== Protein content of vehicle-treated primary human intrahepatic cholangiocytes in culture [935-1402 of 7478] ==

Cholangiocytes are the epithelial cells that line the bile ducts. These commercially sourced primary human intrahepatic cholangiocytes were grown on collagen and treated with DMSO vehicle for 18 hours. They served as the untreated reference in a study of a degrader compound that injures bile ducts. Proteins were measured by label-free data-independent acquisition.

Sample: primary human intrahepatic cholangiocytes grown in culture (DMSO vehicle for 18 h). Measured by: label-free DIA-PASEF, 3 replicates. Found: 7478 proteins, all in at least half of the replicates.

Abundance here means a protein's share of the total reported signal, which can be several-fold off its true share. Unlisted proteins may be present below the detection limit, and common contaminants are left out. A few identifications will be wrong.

COX5A [P20674]: 0.019%; CAD [P27708]: 0.019%; HMOX2 [P30519]: 0.019%; DYNLL1 [P63167]: 0.019%; HNRNPH2 [P55795]: 0.019%; TMED5 [Q9Y3A6]: 0.019%; KPNA3 [O00505]: 0.019%; PCMT1 [P22061]: 0.019%; RAB5B [P61020]: 0.019%; SAR1A [Q9NR31]: 0.019%; PSMD9 [O00233]: 0.019%; EIF1AX [P47813]: 0.019%; PPP3CA [Q08209]: 0.018%; CTSZ [Q9UBR2]: 0.018%; EIF4G2 [P78344]: 0.018%; STX12 [Q86Y82]: 0.018%; DEK [P35659]: 0.018%; SLC25A13 [Q9UJS0]: 0.018%; ETF1 [P62495]: 0.018%; RAB8B [Q92930]: 0.018%; SPCS3 [P61009]: 0.018%; COL1A1 [P02452]: 0.018%; KLC1 [Q07866]: 0.018%; SNRPE [P62304]: 0.018%; APOL2 [Q9BQE5]: 0.018%; EFHD2 [Q96C19]: 0.018%.
EHD2 [Q9NZN4]: 0.018%; EIF4E [P06730]: 0.018%; SUGT1 [Q9Y2Z0]: 0.018%; VAMP5 [O95183]: 0.018%; GALNT2 [Q10471]: 0.018%; MT-CO2 [P00403]: 0.018%; UAP1 [Q16222]: 0.018%; REXO2 [Q9Y3B8]: 0.018%; RAP1GDS1 [P52306]: 0.018%; ESD [P10768]: 0.018%; PARP1 [P09874]: 0.018%; MAGED2 [Q9UNF1]: 0.018%; UQCRB [P14927]: 0.018%; NDUFAF2 [Q8N183]: 0.018%; CYP51A1 [Q16850]: 0.018%; STT3B [Q8TCJ2]: 0.018%; ABCE1 [P61221]: 0.018%; LGALS3BP [Q08380]: 0.018%; AKR1A1 [P14550]: 0.018%; GNG2 [P59768]: 0.018%; ANXA3 [P12429]: 0.018%; PSMB6 [P28072]: 0.018%; RAB10 [P61026]: 0.018%; PACSIN2 [Q9UNF0]: 0.018%; DUT [P33316]: 0.018%; UBE2V2 [Q15819]: 0.018%.
CYC1 [P08574]: 0.018%; HERC4 [Q5GLZ8]: 0.018%; MOB1B/MOB1A [Q7L9L4]: 0.018%; NAP1L4 [Q99733]: 0.017%; HSPB6 [O14558]: 0.017%; UBE2I [P63279]: 0.017%; SPART [Q8N0X7]: 0.017%; IDI1 [Q13907]: 0.017%; AKAP12 [Q02952]: 0.017%; CKAP5 [Q14008]: 0.017%; ACBD3 [Q9H3P7]: 0.017%; TMEM109 [Q9BVC6]: 0.017%; RAB6A [P20340]: 0.017%; LRRC47 [Q8N1G4]: 0.017%; NSDHL [Q15738]: 0.017%; GALK1 [P51570]: 0.017%; DDX1 [Q92499]: 0.017%; MUC16 [Q8WXI7]: 0.017%; TUBB3 [Q13509]: 0.017%; TOMM34 [Q15785]: 0.017%; GSR [P00390]: 0.017%; DPP3 [Q9NY33]: 0.017%; SUMF2 [Q8NBJ7]: 0.017%; SNRPGP15/SNRPG [A8MWD9]: 0.017%; SRRT [Q9BXP5]: 0.017%; U2SURP [O15042]: 0.017%.
PRMT5 [O14744]: 0.017%; RPS6KA4 [O75676]: 0.017%; SLIRP [Q9GZT3]: 0.017%; SNRPB2 [P08579]: 0.017%; SRP14 [P37108]: 0.017%; CYFIP1 [Q7L576]: 0.017%; NPC1 [O15118]: 0.017%; NDUFA5 [Q16718]: 0.017%; COL8A1 [P27658]: 0.017%; SFXN3 [Q9BWM7]: 0.017%; BAG3 [O95817]: 0.017%; SCYL1 [Q96KG9]: 0.017%; ANXA13 [P27216]: 0.017%; PSMD12 [O00232]: 0.017%; CTNND1 [O60716]: 0.017%; CLINT1 [Q14677]: 0.017%; LGALS3 [P17931]: 0.017%; RPS27 [P42677]: 0.017%; DBNL [Q9UJU6]: 0.017%; MACF1 [Q9UPN3]: 0.017%; PBDC1 [Q9BVG4]: 0.017%; UPF1 [Q92900]: 0.017%; HEBP1 [Q9NRV9]: 0.017%; PI4KA [P42356]: 0.017%; CYCS [P99999]: 0.017%; ANXA4 [P09525]: 0.017%.
H6PD [O95479]: 0.017%; SNRNP200 [O75643]: 0.016%; PFAS [O15067]: 0.016%; RTRAF [Q9Y224]: 0.016%; EIF5 [P55010]: 0.016%; TRADD [Q15628]: 0.016%; NOLC1 [Q14978]: 0.016%; MAPK1 [P28482]: 0.016%; PSPC1 [Q8WXF1]: 0.016%; NCSTN [Q92542]: 0.016%; LRPAP1 [P30533]: 0.016%; FN1 [P02751]: 0.016%; GRHPR [Q9UBQ7]: 0.016%; UBAP2L [Q14157]: 0.016%; PPP4R3A [Q6IN85]: 0.016%; DNAJC3 [Q13217]: 0.016%; EIF4B [P23588]: 0.016%; TMEM214 [Q6NUQ4]: 0.016%; FADS2 [O95864]: 0.016%; TTLL12 [Q14166]: 0.016%; NOMO2 [Q5JPE7]: 0.016%; SF1 [Q15637]: 0.016%; TST [Q16762]: 0.016%; AIFM1 [O95831]: 0.016%; KPNA6 [O60684]: 0.016%; DPM1 [O60762]: 0.016%.
NDUFB9 [Q9Y6M9]: 0.016%; HP1BP3 [Q5SSJ5]: 0.016%; SNRPA1 [P09661]: 0.016%; TFG [Q92734]: 0.016%; HMGN1 [P05114]: 0.016%; PSMD6 [Q15008]: 0.016%; PSMC4 [P43686]: 0.016%; VCAM1 [P19320]: 0.016%; SMS [P52788]: 0.016%; NDUFA8 [P51970]: 0.016%; AKR7A2 [O43488]: 0.016%; PRPF40A [O75400]: 0.016%; CASP3 [P42574]: 0.016%; SLC25A1 [P53007]: 0.016%; RBM8A [Q9Y5S9]: 0.016%; COPS4 [Q9BT78]: 0.016%; PDCD6 [O75340]: 0.016%; DDX39B [Q13838]: 0.016%; SURF4 [O15260]: 0.016%; NMT1 [P30419]: 0.016%; CIRBP [Q14011]: 0.016%; NEDD8 [Q15843]: 0.016%; SF3A1 [Q15459]: 0.016%; NOP56 [O00567]: 0.016%; ANXA7 [P20073]: 0.016%; TXNRD2 [Q9NNW7]: 0.016%.
PFKL [P17858]: 0.016%; AK3 [Q9UIJ7]: 0.015%; ALYREF [Q86V81]: 0.015%; PPIF [P30405]: 0.015%; SIPA1 [Q96FS4]: 0.015%; CBX3 [Q13185]: 0.015%; WASF1 [Q92558]: 0.015%; HIBADH [P31937]: 0.015%; HNRNPUL2 [Q1KMD3]: 0.015%; NRDC [O43847]: 0.015%; CCAR2 [Q8N163]: 0.015%; PSMD7 [P51665]: 0.015%; CLDN11 [O75508]: 0.015%; EHD4 [Q9H223]: 0.015%; TOMM40 [O96008]: 0.015%; CLTB [P09497]: 0.015%; PRAF2 [O60831]: 0.015%; SUCLG2 [Q96I99]: 0.015%; ECPAS [Q5VYK3]: 0.015%; ANPEP [P15144]: 0.015%; MTPN [P58546]: 0.015%; ECI2 [O75521]: 0.015%; PSMC1 [P62191]: 0.015%; GLS [O94925]: 0.015%; VAV2 [P52735]: 0.015%; PPM1G [O15355]: 0.015%.
CLIC5 [Q9NZA1]: 0.015%; NUTF2 [P61970]: 0.015%; FKBP4 [Q02790]: 0.015%; PHGDH [O43175]: 0.015%; POLR1C [O15160]: 0.015%; NOP2 [P46087]: 0.015%; USP10 [Q14694]: 0.015%; TPR [P12270]: 0.015%; FARSA [Q9Y285]: 0.015%; MYH11 [P35749]: 0.015%; OXSR1 [O95747]: 0.015%; ACOT9 [Q9Y305]: 0.015%; UFD1 [Q92890]: 0.015%; POTEJ [P0CG39]: 0.015%; PDLIM4 [P50479]: 0.015%; DCTN1 [Q14203]: 0.015%; LONP1 [P36776]: 0.015%; SUPT16H [Q9Y5B9]: 0.015%; RBM14 [Q96PK6]: 0.015%; NSUN2 [Q08J23]: 0.015%; AP3B1 [O00203]: 0.015%; NPLOC4 [Q8TAT6]: 0.015%; ADAR [P55265]: 0.015%; GMPPB [Q9Y5P6]: 0.015%; JPT1 [Q9UK76]: 0.015%; MESD [Q14696]: 0.015%.
STX7 [O15400]: 0.015%; TPP2 [P29144]: 0.015%; CIAPIN1 [Q6FI81]: 0.015%; UBA6 [A0AVT1]: 0.015%; PALLD [Q8WX93]: 0.015%; DPYSL4 [O14531]: 0.015%; SPARC [P09486]: 0.015%; ATG7 [O95352]: 0.015%; SAFB2 [Q14151]: 0.015%; CAVIN2 [O95810]: 0.014%; GPS1 [Q13098]: 0.014%; NAA35 [Q5VZE5]: 0.014%; FAM120A [Q9NZB2]: 0.014%; OSTF1 [Q92882]: 0.014%; HNRNPA0 [Q13151]: 0.014%; HPCAL1 [P37235]: 0.014%; NIT2 [Q9NQR4]: 0.014%; NDUFS7 [O75251]: 0.014%; SUCLG1 [P53597]: 0.014%; COPS3 [Q9UNS2]: 0.014%; DARS1 [P14868]: 0.014%; PLBD2 [Q8NHP8]: 0.014%; PITPNB [P48739]: 0.014%; RALB [P11234]: 0.014%; EPB41L2 [O43491]: 0.014%; TMCO1 [Q9UM00]: 0.014%.
PSMB5 [P28074]: 0.014%; MANF [P55145]: 0.014%; STAT2 [P52630]: 0.014%; MAPRE3 [Q9UPY8]: 0.014%; SP100 [P23497]: 0.014%; NDUFS3 [O75489]: 0.014%; NDUFS2 [O75306]: 0.014%; CSNK2A1 [P68400]: 0.014%; SGTA [O43765]: 0.014%; TJP1 [Q07157]: 0.014%; GTPBP4 [Q9BZE4]: 0.014%; EIF5B [O60841]: 0.014%; ACTR1A [P61163]: 0.014%; FLII [Q13045]: 0.014%; MAP2K1 [Q02750]: 0.014%; RAB32 [Q13637]: 0.014%; XPNPEP1 [Q9NQW7]: 0.014%; ABCF2 [Q9UG63]: 0.014%; RDH11 [Q8TC12]: 0.014%; ACAT2 [Q9BWD1]: 0.014%; GOPC [Q9HD26]: 0.014%; RPS15 [P62841]: 0.014%; GSPT1 [P15170]: 0.014%; AIP [O00170]: 0.014%; COPS2 [P61201]: 0.014%; EPHA2 [P29317]: 0.014%.
THRAP3 [Q9Y2W1]: 0.014%; ACADM [P11310]: 0.014%; HLA-B [P01889]: 0.014%; EMC1 [Q8N766]: 0.014%; GSN [P06396]: 0.014%; ARL6IP1 [Q15041]: 0.014%; FHL1 [Q13642]: 0.014%; PAIP1 [Q9H074]: 0.014%; CAP2 [P40123]: 0.014%; PREP [P48147]: 0.014%; MCM5 [P33992]: 0.014%; LAMTOR3 [Q9UHA4]: 0.014%; FAHD1 [Q6P587]: 0.014%; HDAC2 [Q92769]: 0.014%; BOLA2 [Q9H3K6]: 0.014%; PPP1CB [P62140]: 0.014%; CSNK2B [P67870]: 0.014%; SERPINB1 [P30740]: 0.014%; PGM3 [O95394]: 0.014%; RPS29 [P62273]: 0.014%; GNAS [P63092]: 0.014%; PFDN5 [Q99471]: 0.014%; CHP1 [Q99653]: 0.014%; VMA21 [Q3ZAQ7]: 0.014%; SCARB1 [Q8WTV0]: 0.014%; TES [Q9UGI8]: 0.014%.
ATXN2L [Q8WWM7]: 0.014%; DKC1 [O60832]: 0.014%; SYPL1 [Q16563]: 0.014%; SDHA [P31040]: 0.013%; CD2AP [Q9Y5K6]: 0.013%; NDUFV1 [P49821]: 0.013%; BUD31 [P41223]: 0.013%; ACSL4 [O60488]: 0.013%; GOT1 [P17174]: 0.013%; SRP68 [Q9UHB9]: 0.013%; MXRA7 [P84157]: 0.013%; PPP2R2A [P63151]: 0.013%; ATP2B4 [P23634]: 0.013%; NAA50 [Q9GZZ1]: 0.013%; NAGK [Q9UJ70]: 0.013%; PPP3R1 [P63098]: 0.013%; SH3KBP1 [Q96B97]: 0.013%; DENR [O43583]: 0.013%; COPG2 [Q9UBF2]: 0.013%; MRE11 [P49959]: 0.013%; NDUFA10 [O95299]: 0.013%; NAXE [Q8NCW5]: 0.013%; HMGB3 [O15347]: 0.013%; ILK [Q13418]: 0.013%; GAA [P10253]: 0.013%; PITRM1 [Q5JRX3]: 0.013%.
TNFRSF10B [O14763]: 0.013%; POLR2C [P19387]: 0.013%; MYLK [Q15746]: 0.013%; CHMP4B [Q9H444]: 0.013%; DYNC1LI2 [O43237]: 0.013%; FXR1 [P51114]: 0.013%; FLOT1 [O75955]: 0.013%; PARVA [Q9NVD7]: 0.013%; ATXN10 [Q9UBB4]: 0.013%; DDX18 [Q9NVP1]: 0.013%; HEATR3 [Q7Z4Q2]: 0.013%; BTF3L4 [Q96K17]: 0.013%; PARP4 [Q9UKK3]: 0.013%; MAP7D1 [Q3KQU3]: 0.013%; SDCBP [O00560]: 0.013%; EEF1E1 [O43324]: 0.013%; ATP13A1 [Q9HD20]: 0.013%; GORASP2 [Q9H8Y8]: 0.013%; ABCF1 [Q8NE71]: 0.013%; PRPF8 [Q6P2Q9]: 0.013%; IPO9 [Q96P70]: 0.013%; RANBP2 [P49792]: 0.013%; MINPP1 [Q9UNW1]: 0.013%; ITGA2 [P17301]: 0.013%; COPS8 [Q99627]: 0.013%; RBM3 [P98179]: 0.013%.
PRPF19 [Q9UMS4]: 0.013%; RHEB [Q15382]: 0.013%; VASP [P50552]: 0.013%; ELOB [Q15370]: 0.013%; MEST [Q5EB52]: 0.013%; TMT1A [Q9H8H3]: 0.013%; IDE [P14735]: 0.013%; RPL35A [P18077]: 0.013%; DAP3 [P51398]: 0.013%; LSS [P48449]: 0.013%; SNX17 [Q15036]: 0.013%; NDUFA13 [Q9P0J0]: 0.013%; SPG21 [Q9NZD8]: 0.013%; PFDN4 [Q9NQP4]: 0.013%; MYO1E [Q12965]: 0.013%; SLC35B2 [Q8TB61]: 0.013%; BPNT2 [Q9NX62]: 0.013%; GMFB [P60983]: 0.013%; PANK4 [Q9NVE7]: 0.013%; ARL8B [Q9NVJ2]: 0.013%; PPP1R12A [O14974]: 0.013%; SAMM50 [Q9Y512]: 0.013%; P3H3 [Q8IVL6]: 0.013%; ASCC3 [Q8N3C0]: 0.013%; PSMB9 [P28065]: 0.012%; SNRPA [P09012]: 0.012%.
LRRC40 [Q9H9A6]: 0.012%; DYNC1LI1 [Q9Y6G9]: 0.012%; ECHS1 [P30084]: 0.012%; RCC1 [P18754]: 0.012%; AACS [Q86V21]: 0.012%; GNAI3 [P08754]: 0.012%; PLD3 [Q8IV08]: 0.012%; ME1 [P48163]: 0.012%; PDXDC1 [Q6P996]: 0.012%; NDUFB10 [O96000]: 0.012%; NAA15 [Q9BXJ9]: 0.012%; ITGA3 [P26006]: 0.012%; QKI [Q96PU8]: 0.012%; OGA [O60502]: 0.012%; LACTB2 [Q53H82]: 0.012%; TRMT112 [Q9UI30]: 0.012%; TXNDC12 [O95881]: 0.012%; PPP2R5D [Q14738]: 0.012%; DDX19B [Q9UMR2]: 0.012%; SERPING1 [P05155]: 0.012%; TGFBR2 [P37173]: 0.012%; FDXR [P22570]: 0.012%; DNM2 [P50570]: 0.012%; QSOX1 [O00391]: 0.012%; BAG6 [P46379]: 0.012%; H2AC21 [Q8IUE6]: 0.012%.
APEH [P13798]: 0.012%; DDX42 [Q86XP3]: 0.012%; PPP1R7 [Q15435]: 0.012%; TBC1D9B [Q66K14]: 0.012%; GGCT [O75223]: 0.012%; LPP [Q93052]: 0.012%; RBM39 [Q14498]: 0.012%; PMPCB [O75439]: 0.012%; RO60 [P10155]: 0.012%; UVRAG [Q9P2Y5]: 0.012%; MCM7 [P33993]: 0.012%; CPNE1 [Q99829]: 0.012%; NPC2 [P61916]: 0.012%; ECE1 [P42892]: 0.012%; LYPLA1 [O75608]: 0.012%; LRP1 [Q07954]: 0.012%; USP9Y [O00507]: 0.012%; TRIM25 [Q14258]: 0.012%; EML4 [Q9HC35]: 0.012%; DDAH1 [O94760]: 0.012%; MLEC [Q14165]: 0.012%; ECI1 [P42126]: 0.012%; MAGOHB [Q96A72]: 0.012%; CD151 [P48509]: 0.012%; SNAP23 [O00161]: 0.012%; AP1M1 [Q9BXS5]: 0.012%.
SRRM2 [Q9UQ35]: 0.012%; UCHL5 [Q9Y5K5]: 0.012%; ARAP1 [Q96P48]: 0.012%; TIMM44 [O43615]: 0.012%; PPP2R1B [P30154]: 0.012%; RAB2B [Q8WUD1]: 0.012%; RAI14 [Q9P0K7]: 0.012%; CCDC124 [Q96CT7]: 0.012%; FSTL1 [Q12841]: 0.012%; HMGCS1 [Q01581]: 0.012%; CYB5R1 [Q9UHQ9]: 0.012%; PSMF1 [Q92530]: 0.012%; AK5 [Q9Y6K8]: 0.012%; RALA [P11233]: 0.012%; UBXN1 [Q04323]: 0.012%; MRC2 [Q9UBG0]: 0.012%; SRP72 [O76094]: 0.012%; SKIC2 [Q15477]: 0.012%; IPO7 [O95373]: 0.012%; HRAS [P01112]: 0.012%; CD59 [P13987]: 0.012%; DIAPH1 [O60610]: 0.012%; EHD1 [Q9H4M9]: 0.012%; PSAT1 [Q9Y617]: 0.012%; CYP2S1 [Q96SQ9]: 0.012%; MYG1 [Q9HB07]: 0.011%.
ETHE1 [O95571]: 0.011%; PDIA5 [Q14554]: 0.011%; NDUFA12 [Q9UI09]: 0.011%; MAN2A1 [Q16706]: 0.011%; VPS26A [O75436]: 0.011%; NAPG [Q99747]: 0.011%; NUP54 [Q7Z3B4]: 0.011%; NEXN [Q0ZGT2]: 0.011%; PRRC1 [Q96M27]: 0.011%; STAT3 [P40763]: 0.011%; MFGE8 [Q08431]: 0.011%; TOP2B [Q02880]: 0.011%; CTSC [P53634]: 0.011%; ITGB3 [P05106]: 0.011%; HMGN3 [Q15651]: 0.011%; SPATS2L [Q9NUQ6]: 0.011%; FTSJ1 [Q9UET6]: 0.011%; IDH2 [P48735]: 0.011%; SERPINB8 [P50452]: 0.011%; AGK [Q53H12]: 0.011%; TNKS1BP1 [Q9C0C2]: 0.011%; VAMP2 [P63027]: 0.011%; MARCKSL1 [P49006]: 0.011%; MAP1LC3B2/MAP1LC3B [A6NCE7]: 0.011%; HSPA4L [O95757]: 0.011%; CDK5RAP3 [Q96JB5]: 0.011%.